## Serum small molecules in ulcerative colitis compared with non-IBD controls (reversed-phase, negative ion mode)

Serum from adults with ulcerative colitis, diagnosed by clinical and histological criteria, was compared with serum from adults without inflammatory bowel disease who were undergoing colonoscopy for other reasons. Ulcerative colitis is a chronic inflammation of the colonic lining and is often accompanied by changes in the gut microbiota. Extracts were analysed by reversed-phase liquid chromatography–mass spectrometry in negative ion mode.

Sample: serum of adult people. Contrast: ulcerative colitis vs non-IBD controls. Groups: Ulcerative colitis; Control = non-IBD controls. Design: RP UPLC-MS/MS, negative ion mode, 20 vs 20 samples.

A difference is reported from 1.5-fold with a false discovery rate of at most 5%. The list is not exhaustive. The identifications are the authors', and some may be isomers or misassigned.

Of 257 compounds compared, none was higher and 2 lower in “Ulcerative colitis” than in “Control”.

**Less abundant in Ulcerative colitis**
• Deoxycholic acid: 5.4x, 20/20 agree
• Chenodeoxycholic acid: 2.9x, 18/20 agree

Deoxycholic acid is lower in ulcerative colitis. It is a secondary bile acid made by colonic bacteria from cholic acid, so the drop fits a reduced capacity of the gut microbiota to transform bile acids; the primary bile acid chenodeoxycholic acid is also lower. Circulating bile acids vary widely between individuals, so treatment or dietary differences may contribute.